**Rattus norvegicus Drp2 (Dystrophin-related protein 2)**

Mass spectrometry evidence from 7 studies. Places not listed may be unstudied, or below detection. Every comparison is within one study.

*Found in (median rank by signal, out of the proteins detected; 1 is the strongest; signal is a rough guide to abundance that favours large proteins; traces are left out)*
  trigeminal ganglion	no. 990 of 4800 (1 study)
  spinal cord	no. 1400 of 4900 (3 studies, 1300 to 3200)
  hippocampus	no. 5200 of 8000 (3 studies, 1900 to 6600)